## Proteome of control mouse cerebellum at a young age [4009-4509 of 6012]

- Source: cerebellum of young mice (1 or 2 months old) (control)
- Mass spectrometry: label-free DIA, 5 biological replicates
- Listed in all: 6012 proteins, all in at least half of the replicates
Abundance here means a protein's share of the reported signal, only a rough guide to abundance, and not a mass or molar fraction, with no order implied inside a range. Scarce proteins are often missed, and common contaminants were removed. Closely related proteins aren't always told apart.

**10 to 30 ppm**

| gene | name |
| --- | --- |
| Aatk | Serine/threonine-protein kinase LMTK1 |
| Abca5 | Cholesterol transporter ABCA5 |
| Abhd5 | 1-acylglycerol-3-phosphate O-acyltransferase ABHD5 |
| Acbd5 | Acyl-CoA-binding domain-containing protein 5 |
| Ache | Acetylcholinesterase |
| Acp1 | Low molecular weight phosphotyrosine protein phosphatase |
| Acsl4 | Long-chain-fatty-acid--CoA ligase 4 |
| Acss3 | Acyl-CoA synthetase short-chain family member 3, mitochondrial |
| Acyp1 | Acylphosphatase-1 |
| Adcy2 | Adenylate cyclase type 2 |
| Adrm1 | Proteasomal ubiquitin receptor ADRM1 |
| Agps | Alkyldihydroxyacetonephosphate synthase, peroxisomal |
| Agtpbp1 | Cytosolic carboxypeptidase 1 |
| Aldh16a1 | Aldehyde dehydrogenase family 16 member A1 |
| Aldh1b1 | Aldehyde dehydrogenase X, mitochondrial |
| Aldh1l2 | Mitochondrial 10-formyltetrahydrofolate dehydrogenase |
| Alg9 | Alpha-1,2-mannosyltransferase ALG9 |
| Alkbh5 | RNA demethylase ALKBH5 |
| Anapc7 | Anaphase-promoting complex subunit 7 |
| Ankle2 | Ankyrin repeat and LEM domain-containing protein 2 |
| Ankmy2 | Ankyrin repeat and MYND domain-containing protein 2 |
| Ankrd17 | Ankyrin repeat domain-containing protein 17 |
| Ankrd34b | Ankyrin repeat domain-containing protein 34B |
| Ano10 | Anoctamin-10 |
| Apc | Adenomatous polyposis coli protein |
| Aplp1 | Amyloid beta precursor like protein 1 |
| Apoc1 | Apolipoprotein C-I |
| Arfgef3 | Brefeldin A-inhibited guanine nucleotide-exchange protein 3 |
| Arhgap12 | Rho GTPase-activating protein 12 |
| Arhgef10l | Rho guanine nucleotide exchange factor 10-like protein |
| Arhgef40 | Rho guanine nucleotide exchange factor 40 |
| Arid1a | AT-rich interactive domain-containing protein 1A |
| Arl2bp | ADP-ribosylation factor-like protein 2-binding protein |
| Arl5a | ADP-ribosylation factor-like protein 5A |
| Armc8 | Armadillo repeat-containing protein 8 |
| Arpc1b | Actin-related protein 2/3 complex subunit 1B |
| Atg16l1 | Autophagy-related protein 16-1 |
| Atp11a | Phospholipid-transporting ATPase IH |
| Azi2 | 5-azacytidine-induced protein 2 |
| Bag3 | BAG family molecular chaperone regulator 3 |
| Bag4 | BAG family molecular chaperone regulator 4 |
| Bcam | Basal cell adhesion molecule |
| Bccip | BRCA2 and CDKN1A-interacting protein |
| Bcl2l13 | Bcl-2-like protein 13 |
| Bltp2 | Bridge-like lipid transfer protein family member 2 |
| Bnip1 | Vesicle transport protein SEC20 |
| Bod1 | Biorientation of chromosomes in cell division protein 1 |
| Brd1 | Bromodomain-containing protein 1 |
| Brd2 | Bromodomain-containing protein 2 |
| Brix1 | Ribosome biogenesis protein BRX1 homolog |
| Brpf1 | Peregrin |
| Bysl | Bystin |
| Bzw2 | eIF5-mimic protein 1 |
| C1qtnf4 | Complement C1q tumor necrosis factor-related protein 4 |
| C2cd2 | C2 domain-containing protein 2 |
| Cacnb3 | Voltage-dependent L-type calcium channel subunit beta-3 |
| Camsap1 | Calmodulin-regulated spectrin-associated protein 1 |
| Cand2 | Cullin-associated NEDD8-dissociated protein 2 |
| Casq2 | Calsequestrin-2 |
| Cast | Calpastatin |
| Cbx8 | Chromobox protein homolog 8 |
| Cc2d1b | Coiled-coil and C2 domain-containing protein 1B |
| Ccdc93 | Coiled-coil domain-containing protein 93 |
| Cd82 | CD82 antigen |
| Cdc37l1 | Hsp90 co-chaperone Cdc37-like 1 |
| Cdc42bpg | Serine/threonine-protein kinase MRCK gamma |
| Cdc42ep2 | Cdc42 effector protein 2 |
| Cdk18 | Cyclin-dependent kinase 18 |
| Cdkl5 | Cyclin-dependent kinase-like 5 |
| Celsr2 | Cadherin EGF LAG seven-pass G-type receptor 2 |
| Cenpc | Centromere protein C |
| Chd8 | Chromodomain-helicase-DNA-binding protein 8 |
| Chga | Chromogranin-A |
| Chid1 | Chitinase domain-containing protein 1 |
| Ciao1 | Probable cytosolic iron-sulfur protein assembly protein CIAO1 |
| Ciao2b | Cytosolic iron-sulfur assembly component 2B |
| Ciao3 | Cytosolic iron-sulfur assembly component 3 |
| Cmip | C-Maf-inducing protein |
| Cnnm3 | Metal transporter CNNM3 |
| Cnot11 | CCR4-NOT transcription complex subunit 11 |
| Cnot9 | CCR4-NOT transcription complex subunit 9 |
| Cnpy3 | Protein canopy homolog 3 |
| Cntn6 | Contactin-6 |
| Coa7 | Cytochrome c oxidase assembly factor 7 |
| Cog1 | Conserved oligomeric Golgi complex subunit 1 |
| Cog6 | Conserved oligomeric Golgi complex subunit 6 |
| Col12a1 | Collagen alpha-1(XII) chain |
| Colgalt1 | Procollagen galactosyltransferase 1 |
| Commd10 | COMM domain-containing protein 10 |
| Commd4 | COMM domain-containing protein 4 |
| Commd9 | COMM domain-containing protein 9 |
| Coq8b | Atypical kinase COQ8B, mitochondrial |
| Coro6 | Coronin-6 |
| Cox15 | Heme A synthase COX15 |
| Cox17 | Cytochrome c oxidase copper chaperone |
| Cpeb3 | Cytoplasmic polyadenylation element-binding protein 3 |
| Cpne4 | Copine-4 |
| Crh | Corticoliberin |
| Crocc | Rootletin |
| Cspg5 | Chondroitin sulfate proteoglycan 5 |
| Cstf3 | Cleavage stimulation factor subunit 3 |
| Ctdspl2 | CTD small phosphatase-like protein 2 |
| Cwc15 | Spliceosome-associated protein CWC15 homolog |
| D17h6s53e | Uncharacterized protein C6orf47 homolog |
| Dbr1 | Lariat debranching enzyme |
| Dcaf5 | DDB1- and CUL4-associated factor 5 |
| Dchs1 | Protocadherin-16 |
| Dcun1d3 | DCN1-like protein 3 |
| Dcun1d5 | DCN1-like protein 5 |
| Dcxr | L-xylulose reductase |
| Ddhd1 | Phospholipase DDHD1 |
| Ddx18 | ATP-dependent RNA helicase DDX18 |
| Ddx47 | Probable ATP-dependent RNA helicase DDX47 |
| Dennd5b | DENN domain-containing protein 5B |
| Dffa | DNA fragmentation factor subunit alpha |
| Diaph2 | Protein diaphanous homolog 2 |
| Dido1 | Death-inducer obliterator 1 |
| Dimt1 | Dimethyladenosine transferase |
| Dlgap3 | Disks large-associated protein 3 |
| Dnaja3 | DnaJ homolog subfamily A member 3, mitochondrial |
| Dnajb5 | DnaJ homolog subfamily B member 5 |
| Dnajc10 | DnaJ homolog subfamily C member 10 |
| Dpm3 | Dolichol-phosphate mannosyltransferase subunit 3 |
| Dtd1 | D-aminoacyl-tRNA deacylase 1 |
| Dtd2 | D-aminoacyl-tRNA deacylase 2 |
| Dtx3 | Probable E3 ubiquitin-protein ligase DTX3 |
| Dusp10 | Dual specificity protein phosphatase 10 |
| Dync2h1 | Cytoplasmic dynein 2 heavy chain 1 |
| Eef1akmt2 | EEF1A lysine methyltransferase 2 |
| Eefsec | Selenocysteine-specific elongation factor |
| Ehmt2 | Histone-lysine N-methyltransferase EHMT2 |
| Elac1 | Zinc phosphodiesterase ELAC protein 1 |
| Elapor2 | Endosome/lysosome-associated apoptosis and autophagy regulator family member 2 |
| Elfn2 | Protein phosphatase 1 regulatory subunit 29 |
| Elp4 | Elongator complex protein 4 |
| Elp6 | Elongator complex protein 6 |
| Eml4 | Echinoderm microtubule-associated protein-like 4 |
| Enpp5 | Ectonucleotide pyrophosphatase/phosphodiesterase family member 5 |
| Ep400 | E1A-binding protein p400 |
| Epha4 | Ephrin type-A receptor 4 |
| Esrra | Steroid hormone receptor ERR1 |
| Evl | Ena/VASP-like protein |
| Exosc4 | Exosome complex component RRP41 |
| F3 | Tissue factor |
| Fam50a | Protein FAM50A |
| Fbln1 | Fibulin-1 |
| Fgb | Fibrinogen beta chain |
| Fgfr1 | Fibroblast growth factor receptor 1 |
| Fhip1b | FHF complex subunit HOOK-interacting protein 1B |
| Fig4 | Polyphosphoinositide phosphatase |
| Fis1 | Mitochondrial fission 1 protein |
| Fkbp9 | Peptidyl-prolyl cis-trans isomerase FKBP9 |
| Flywch2 | FLYWCH family member 2 |
| Fmnl1 | Formin-like protein 1 |
| Foxo3 | Forkhead box protein O3 |
| Foxred1 | FAD-dependent oxidoreductase domain-containing protein 1 |
| Fundc1 | FUN14 domain-containing protein 1 |
| Fv1 | Friend virus susceptibility protein 1 |
| Galt | Galactose-1-phosphate uridylyltransferase |
| Gar1 | H/ACA ribonucleoprotein complex subunit 1 |
| Garnl3 | GTPase-activating Rap/Ran-GAP domain-like protein 3 |
| Gatad2a | Transcriptional repressor p66 alpha |
| Gatm | Glycine amidinotransferase, mitochondrial |
| Gcc1 | GRIP and coiled-coil domain-containing protein 1 |
| Gemin5 | Gem-associated protein 5 |
| Get4 | Golgi to ER traffic protein 4 homolog |
| Gigyf2 | GRB10-interacting GYF protein 2 |
| Gipc1 | PDZ domain-containing protein GIPC1 |
| Gmppa | Mannose-1-phosphate guanylyltransferase regulatory subunit alpha |
| Gmpr2 | GMP reductase 2 |
| Golga4 | Golgin subfamily A member 4 |
| Golga7 | Golgin subfamily A member 7 |
| Gpam | Glycerol-3-phosphate acyltransferase 1, mitochondrial |
| Gpcpd1 | Glycerophosphocholine phosphodiesterase GPCPD1 |
| Gpkow | G-patch domain and KOW motifs-containing protein |
| Gprasp1 | G-protein coupled receptor-associated sorting protein 1 |
| Gpt2 | Alanine aminotransferase 2 |
| Gramd4 | GRAM domain-containing protein 4 |
| Grik2 | Glutamate receptor ionotropic, kainate 2 |
| Grik3 | Glutamate receptor ionotropic, kainate 3 |
| Gtf2f1 | General transcription factor IIF subunit 1 |
| Gusb | Beta-glucuronidase |
| Habp4 | Intracellular hyaluronan-binding protein 4 |
| Hax1 | HCLS1-associated protein X-1 |
| Hdgfl2 | Hepatoma-derived growth factor-related protein 2 |
| Heatr3 | HEAT repeat-containing protein 3 |
| Heatr5b | HEAT repeat-containing protein 5B |
| Hecw2 | E3 ubiquitin-protein ligase HECW2 |
| Hexa | Beta-hexosaminidase subunit alpha |
| Hhatl | Protein-cysteine N-palmitoyltransferase HHAT-like protein |
| Hlcs | Biotin--protein ligase |
| Hps6 | BLOC-2 complex member HPS6 |
| Hs1bp3 | HCLS1-binding protein 3 |
| Hsd17b7 | 3-keto-steroid reductase/17-beta-hydroxysteroid dehydrogenase 7 |
| Htatsf1 | 17S U2 SnRNP complex component HTATSF1 |
| Iah1 | Isoamyl acetate-hydrolyzing esterase 1 homolog |
| Igf1r | Insulin-like growth factor 1 receptor |
| Igf2r | Cation-independent mannose-6-phosphate receptor |
| Ikbkb | Inhibitor of nuclear factor kappa-B kinase subunit beta |
| Inpp5b | Type II inositol 1,4,5-trisphosphate 5-phosphatase |
| Ints11 | Integrator complex subunit 11 |
| Ints12 | Integrator complex subunit 12 |
| Ipo11 | Importin-11 |
| Ipo13 | Importin-13 |
| Irf2bp1 | Interferon regulatory factor 2-binding protein 1 |
| Ist1 | IST1 homolog |
| Itga5 | Integrin alpha-5 |
| Itih3 | Inter-alpha-trypsin inhibitor heavy chain H3 |
| Itsn2 | Intersectin-2 |
| Jph1 | Junctophilin-1 |
| Kank2 | KN motif and ankyrin repeat domain-containing protein 2 |
| Kat5 | Histone acetyltransferase KAT5 |
| Kat7 | Histone acetyltransferase KAT7 |
| Kbtbd3 | Kelch repeat and BTB domain-containing protein 3 |
| Kcmf1 | E3 ubiquitin-protein ligase KCMF1 |
| Kcnab3 | Voltage-gated potassium channel subunit beta-3 |
| Kcnh1 | Voltage-gated delayed rectifier potassium channel KCNH1 |
| Kcnip3 | Calsenilin |
| Kctd6 | BTB/POZ domain-containing protein KCTD6 |
| Kdm3b | Lysine-specific demethylase 3B |
| Ksr1 | Kinase suppressor of Ras 1 |
| Lamb1 | Laminin subunit beta-1 |
| Lclat1 | Lysocardiolipin acyltransferase 1 |
| Letmd1 | LETM1 domain-containing protein 1 |
| Lgals3 | Galectin-3 |
| Lgals3bp | Galectin-3-binding protein |
| Lgals8 | Galectin-8 |
| Lhpp | Phospholysine phosphohistidine inorganic pyrophosphate phosphatase |
| Limk1 | LIM domain kinase 1 |
| Lin7b | Protein lin-7 homolog B |
| Lmf1 | Lipase maturation factor 1 |
| Lonp2 | Lon protease homolog 2, peroxisomal |
| Lpar1 | Lysophosphatidic acid receptor 1 |
| Lpcat1 | Lysophosphatidylcholine acyltransferase 1 |
| Lrfn3 | Leucine-rich repeat and fibronectin type-III domain-containing protein 3 |
| Lrig1 | Leucine-rich repeats and immunoglobulin-like domains protein 1 |
| Lrrn1 | Leucine-rich repeat neuronal protein 1 |
| Lsm3 | U6 snRNA-associated Sm-like protein LSm3 |
| Lss | Lanosterol synthase |
| Lyar | Cell growth-regulating nucleolar protein |
| Lyst | Lysosomal-trafficking regulator |
| Lztfl1 | Leucine zipper transcription factor-like protein 1 |
| Maged1 | Melanoma-associated antigen D1 |
| Magi1 | Membrane-associated guanylate kinase, WW and PDZ domain-containing protein 1 |
| Man1a2 | Mannosyl-oligosaccharide 1,2-alpha-mannosidase IB |
| Manba | Beta-mannosidase |
| Map4k3 | Mitogen-activated protein kinase kinase kinase kinase 3 |
| Mars2 | Methionine--tRNA ligase, mitochondrial |
| Mcf2l | Guanine nucleotide exchange factor DBS |
| Mcmbp | Mini-chromosome maintenance complex-binding protein |
| Mdga2 | MAM domain-containing glycosylphosphatidylinositol anchor protein 2 |
| Med17 | Mediator of RNA polymerase II transcription subunit 17 |
| Med19 | Mediator of RNA polymerase II transcription subunit 19 |
| Megf9 | Multiple epidermal growth factor-like domains protein 9 |
| Mettl16 | RNA N(6)-adenosine-methyltransferase METTL16 |
| Mical1 | [F-actin]-monooxygenase MICAL1 |
| Micall1 | MICAL-like protein 1 |
| Mms19 | MMS19 nucleotide excision repair protein homolog |
| Mospd2 | Motile sperm domain-containing protein 2 |
| Mphosph8 | M-phase phosphoprotein 8 |
| Mrpl22 | Large ribosomal subunit protein uL22m |
| Mrpl24 | Large ribosomal subunit protein uL24m |
| Mrpl38 | Large ribosomal subunit protein mL38 |
| Mrpl39 | Large ribosomal subunit protein mL39 |
| Mrpl41 | Large ribosomal subunit protein mL41 |
| Mrpl46 | Large ribosomal subunit protein mL46 |
| Mrpl58 | Large ribosomal subunit protein mL62 |
| Mrps25 | Small ribosomal subunit protein mS25 |
| Mrps6 | Small ribosomal subunit protein bS6m |
| Mrs2 | Magnesium transporter MRS2 homolog, mitochondrial |
| Msh2 | DNA mismatch repair protein Msh2 |
| Msto1 | Protein misato homolog 1 |
| Mto1 | 5-taurinomethyluridine-[tRNA] synthase subunit MTO1, mitochondrial |
| Mtpap | Poly(A) RNA polymerase, mitochondrial |
| Mtss2 | Protein MTSS 2 |
| Mycbp2 | E3 ubiquitin-protein ligase MYCBP2 |
| Mylk | Myosin light chain kinase, smooth muscle |
| Naa30 | N-alpha-acetyltransferase 30 |
| Nacc1 | Nucleus accumbens-associated protein 1 |
| Ncbp3 | Nuclear cap-binding protein subunit 3 |
| Ndc1 | Nucleoporin NDC1 |
| Ndufaf5 | Arginine-hydroxylase NDUFAF5, mitochondrial |
| Nek9 | Serine/threonine-protein kinase Nek9 |
| Ngef | Ephexin-1 |
| Ngly1 | Peptide-N(4)-(N-acetyl-beta-glucosaminyl)asparagine amidase |
| Nhsl1 | NHS-like protein 1 |
| Nhsl2 | NHS-like protein 2 |
| Nme7 | Nucleoside diphosphate kinase homolog 7 |
| Notch1 | Neurogenic locus notch homolog protein 1 |
| Nrip2 | Nuclear receptor-interacting protein 2 |
| Nrp1 | Neuropilin-1 |
| Nudt10/Nudt11 | Diphosphoinositol polyphosphate phosphohydrolase 3-alpha |
| Nufip2 | FMR1-interacting protein NUFIP2 |
| Nup188 | Nucleoporin NUP188 |
| Nup214 | Nuclear pore complex protein Nup214 |
| Nup35 | Nucleoporin NUP35 |
| Nwd2 | NACHT and WD repeat domain-containing protein 2 |
| Ophn1 | Oligophrenin-1 |
| Optn | Optineurin |
| Ormdl3 | ORM1-like protein 3 |
| Otud4 | OTU domain-containing protein 4 |
| Otud7a | OTU domain-containing protein 7A |
| Otud7b | OTU domain-containing protein 7B |
| Oxa1l | Mitochondrial inner membrane protein OXA1L |
| Pak3 | Serine/threonine-protein kinase PAK 3 |
| Pak5 | Serine/threonine-protein kinase PAK 5 |
| Pan3 | PAN2-PAN3 deadenylation complex subunit Pan3 |
| Papola | Poly(A) polymerase alpha |
| Parg | Poly(ADP-ribose) glycohydrolase |
| Pars2 | Probable proline--tRNA ligase, mitochondrial |
| Pcbd2 | Pterin-4-alpha-carbinolamine dehydratase 2 |
| Pcid2 | PCI domain-containing protein 2 |
| Pdcd4 | Programmed cell death protein 4 |
| Pdcl3 | Phosducin-like protein 3 |
| Pdzd8 | PDZ domain-containing protein 8 |
| Pf4 | Platelet factor 4 |
| Pgghg | Protein-glucosylgalactosylhydroxylysine glucosidase |
| Phactr4 | Phosphatase and actin regulator 4 |
| Phf20l1 | PHD finger protein 20-like protein 1 |
| Phip | PH-interacting protein |
| Phldb1 | Pleckstrin homology-like domain family B member 1 |
| Phlpp1 | PH domain leucine-rich repeat-containing protein phosphatase 1 |
| Pi4kb | Phosphatidylinositol 4-kinase beta |
| Pick1 | PRKCA-binding protein |
| Pik3r1 | Phosphatidylinositol 3-kinase regulatory subunit alpha |
| Pikfyve | 1-phosphatidylinositol 3-phosphate 5-kinase |
| Plcl1 | Inactive phospholipase C-like protein 1 |
| Pltp | Phospholipid transfer protein |
| Plxdc2 | Plexin domain-containing protein 2 |
| Pmvk | Phosphomevalonate kinase |
| Pnkp | Bifunctional polynucleotide phosphatase/kinase |
| Pnpla6 | Patatin-like phospholipase domain-containing protein 6 |
| Podxl | Podocalyxin |
| Pofut1 | GDP-fucose protein O-fucosyltransferase 1 |
| Pofut2 | GDP-fucose protein O-fucosyltransferase 2 |
| Pold2 | DNA polymerase delta subunit 2 |
| Polr2e | DNA-directed RNA polymerases I, II, and III subunit RPABC1 |
| Polr2j | DNA-directed RNA polymerase II subunit RPB11 |
| Ppie | Peptidyl-prolyl cis-trans isomerase E |
| Ppil3 | Peptidyl-prolyl cis-trans isomerase-like 3 |
| Ppil4 | Peptidyl-prolyl cis-trans isomerase-like 4 |
| Ppp1r11 | E3 ubiquitin-protein ligase PPP1R11 |
| Ppp1r12b | Protein phosphatase 1 regulatory subunit 12B |
| Ppp1r3f | Protein phosphatase 1 regulatory subunit 3F |
| Ppp4r1 | Serine/threonine-protein phosphatase 4 regulatory subunit 1 |
| Prkab2 | 5'-AMP-activated protein kinase subunit beta-2 |
| Prmt7 | Protein arginine N-methyltransferase 7 |
| Prorsd1 | Prolyl-tRNA synthetase associated domain-containing protein 1 |
| Prpf40b | Pre-mRNA-processing factor 40 homolog B |
| Prpsap1 | Phosphoribosyl pyrophosphate synthase-associated protein 1 |
| Psd | PH and SEC7 domain-containing protein 1 |
| Psmg2 | Proteasome assembly chaperone 2 |
| Ptdss1 | Phosphatidylserine synthase 1 |
| Ptdss2 | Phosphatidylserine synthase 2 |
| Ptgs1 | Prostaglandin G/H synthase 1 |
| Ptpre | Receptor-type tyrosine-protein phosphatase epsilon |
| Ptprj | Receptor-type tyrosine-protein phosphatase eta |
| Ptprm | Receptor-type tyrosine-protein phosphatase mu |
| Pum1 | Pumilio homolog 1 |
| R3hdm2 | R3H domain-containing protein 2 |
| Rab27b | Ras-related protein Rab-27B |
| Rab3b | Ras-related protein Rab-3B |
| Rabgap1l | Rab GTPase-activating protein 1-like |
| Rabl2 | Rab-like protein 2A |
| Rad50 | DNA repair protein RAD50 |
| Ralbp1 | RalA-binding protein 1 |
| Ralgapb | Ral GTPase-activating protein subunit beta |
| Ranbp9 | Ran-binding protein 9 |
| Raver1 | Ribonucleoprotein PTB-binding 1 |
| Rbm15 | RNA-binding protein 15 |
| Rcn1 | Reticulocalbin-1 |
| Retreg2 | Reticulophagy regulator 2 |
| Rhbdf1 | Inactive rhomboid protein 1 |
| Rnaseh2a | Ribonuclease H2 subunit A |
| Rnaseh2c | Ribonuclease H2 subunit C |
| Rnf40 | E3 ubiquitin-protein ligase BRE1B |
| rp9 | Retinitis pigmentosa 9 protein homolog |
| Rpl28 | Large ribosomal subunit protein eL28 |
| Rprd1a | Regulation of nuclear pre-mRNA domain-containing protein 1A |
| Rps6ka3 | Ribosomal protein S6 kinase alpha-3 |
| Saraf | Store-operated calcium entry-associated regulatory factor |
| Sart1 | U4/U6.U5 tri-snRNP-associated protein 1 |
| Sbf2 | Myotubularin-related protein 13 |
| Sco2 | Protein SCO2 homolog, mitochondrial |
| Sdf2 | Stromal cell-derived factor 2 |
| Selenoh | Selenoprotein H |
| Sema4d | Semaphorin-4D |
| Sema4f | Semaphorin-4F |
| Serpina1b | Alpha-1-antitrypsin 1-2 |
| Serpini1 | Neuroserpin |
| Sestd1 | SEC14 domain and spectrin repeat-containing protein 1 |
| Sgsm1 | Small G protein signaling modulator 1 |
| Sgsm3 | Small G protein signaling modulator 3 |
| Sh2d5 | SH2 domain-containing protein 5 |
| Sh3bgrl | Adapter Sh3bgrl |
| Sh3bp1 | SH3 domain-binding protein 1 |
| Shroom2 | Protein Shroom2 |
| Sipa1l2 | Signal-induced proliferation-associated 1-like protein 2 |
| Slbp | Histone RNA hairpin-binding protein |
| Slc20a1 | Sodium-dependent phosphate transporter 1 |
| Slc25a13 | Electrogenic aspartate/glutamate antiporter SLC25A13, mitochondrial |
| Slc25a15 | Mitochondrial ornithine transporter 1 |
| Slc25a19 | Mitochondrial thiamine pyrophosphate carrier |
| Slc25a29 | Mitochondrial basic amino acids transporter |
| Slc25a42 | Mitochondrial coenzyme A transporter SLC25A42 |
| Slc43a2 | Large neutral amino acids transporter small subunit 4 |
| Slc6a5 | Sodium- and chloride-dependent glycine transporter 2 |
| Slc7a2 | Cationic amino acid transporter 2 |
| Slc9a1 | Sodium/hydrogen exchanger 1 |
| Smarca4 | SWI/SNF-related matrix-associated actin-dependent regulator of chromatin subfamily A member 4 |
| Smg8 | Nonsense-mediated mRNA decay factor SMG8 |
| Smndc1 | Survival of motor neuron-related-splicing factor 30 |
| Snap29 | Synaptosomal-associated protein 29 |
| Snph | Syntaphilin |
| Snx32 | Sorting nexin-32 |
| Sqstm1 | Sequestosome-1 |
| Stau1 | Double-stranded RNA-binding protein Staufen homolog 1 |
| Stk11 | Serine/threonine-protein kinase STK11 |
| Stk25 | Serine/threonine-protein kinase 25 |
| Stk3 | Serine/threonine-protein kinase 3 |
| Stk32a | Serine/threonine-protein kinase 32A |
| Stn1 | CST complex subunit STN1 |
| Stx5 | Syntaxin-5 |
| Stx6 | Syntaxin-6 |
| Sun1 | SUN domain-containing protein 1 |
| Sun2 | SUN domain-containing protein 2 |
| Syne2 | Nesprin-2 |
| Tacc2 | Transforming acidic coiled-coil-containing protein 2 |
| Tatdn1 | Deoxyribonuclease TATDN1 |
| Tbcd | Tubulin-specific chaperone D |
| Tcf4 | Transcription factor 4 |
| Terf2 | Telomeric repeat-binding factor 2 |
| Tfeb | Transcription factor EB |
| Tgm2 | Protein-glutamine gamma-glutamyltransferase 2 |
| Thap11 | THAP domain-containing protein 11 |
| Thoc7 | THO complex subunit 7 homolog |
| Tle5 | TLE family member 5 |
| Tmem214 | Transmembrane protein 214 |
| Tmem63a | Mechanosensitive cation channel TMEM63A |
| Tmem63c | Osmosensitive cation channel TMEM63C |
| Tmub1 | Transmembrane and ubiquitin-like domain-containing protein 1 |
| Tmx1 | Thioredoxin-related transmembrane protein 1 |
| Tnk2 | Activated CDC42 kinase 1 |
| Tnks1bp1 | 182 kDa tankyrase-1-binding protein |
| Tnrc6b | Trinucleotide repeat-containing gene 6B protein |
| Tom1l1 | TOM1-like protein 1 |
| Tomm34 | Mitochondrial import receptor subunit TOM34 |
| Top3b | DNA topoisomerase 3-beta-1 |
| Tor1a | Torsin-1A |
| Tor1aip1 | Torsin-1A-interacting protein 1 |
| Tpbg | Trophoblast glycoprotein |
| Tpgs1 | Tubulin polyglutamylase complex subunit 1 |
| Trappc14 | Trafficking protein particle complex subunit 14 |
| Trhde | Thyrotropin-releasing hormone-degrading ectoenzyme |
| Trmt61a | tRNA (adenine(58)-N(1))-methyltransferase catalytic subunit TRMT61A |
| Ttc19 | Tetratricopeptide repeat protein 19, mitochondrial |
| Ttyh2 | Protein tweety homolog 2 |
| Tub | Tubby protein |
| Tubgcp3 | Gamma-tubulin complex component 3 |
| Tut1 | Speckle targeted PIP5K1A-regulated poly(A) polymerase |
| Txndc15 | Thioredoxin domain-containing protein 15 |
| Txnrd2 | Thioredoxin reductase 2, mitochondrial |
| Uap1 | UDP-N-acetylhexosamine pyrophosphorylase |
| Ubap1 | Ubiquitin-associated protein 1 |
| Ube2g2 | Ubiquitin-conjugating enzyme E2 G2 |
| Ubl3 | Ubiquitin-like protein 3 |
| Ubl5 | Ubiquitin-like protein 5 |
| Ubr2 | E3 ubiquitin-protein ligase UBR2 |
| Ugt8 | 2-hydroxyacylsphingosine 1-beta-galactosyltransferase |
| Uqcc2 | Ubiquinol-cytochrome c reductase complex assembly factor 2 |
| Urm1 | Ubiquitin-related modifier 1 |
| Use1 | Vesicle transport protein USE1 |
| Usp47 | Ubiquitin carboxyl-terminal hydrolase 47 |
| Vars2 | Valine--tRNA ligase, mitochondrial |
| Vldlr | Very low-density lipoprotein receptor |
| Vti1b | Vesicle transport through interaction with t-SNAREs homolog 1B |
| Wars2 | Tryptophan--tRNA ligase, mitochondrial |
| Wdr12 | Ribosome biogenesis protein WDR12 |
| Wdr33 | pre-mRNA 3' end processing protein WDR33 |
| Wwp2 | NEDD4-like E3 ubiquitin-protein ligase WWP2 |
| Xpnpep3 | Xaa-Pro aminopeptidase 3 |
| Xrcc1 | DNA repair protein XRCC1 |
| Xrcc5 | X-ray repair cross-complementing protein 5 |
| Xrcc6 | X-ray repair cross-complementing protein 6 |
| Xrn1 | 5'-3' exoribonuclease 1 |
| Xxylt1 | Xyloside xylosyltransferase 1 |
| Yap1 | Transcriptional coactivator YAP1 |
| Ythdf3 | YTH domain-containing family protein 3 |
| Zbtb7a | Zinc finger and BTB domain-containing protein 7A |
| Zc3h15 | Zinc finger CCCH domain-containing protein 15 |
| Zdhhc17 | Palmitoyltransferase ZDHHC17 |
| Zfp91 | E3 ubiquitin-protein ligase ZFP91 |
| Zhx2 | Zinc fingers and homeoboxes protein 2 |
| Zhx3 | Zinc fingers and homeoboxes protein 3 |
| Zmym2 | Zinc finger MYM-type protein 2 |
| Zmym4 | Zinc finger MYM-type protein 4 |
| Zmynd11 | Zinc finger MYND domain-containing protein 11 |
| Znf143 | Zinc finger protein 143 |
| Znf385b | Zinc finger protein 385B |
| Znf638 | Zinc finger protein 638 |
| Zswim8 | Zinc finger SWIM domain-containing protein 8 |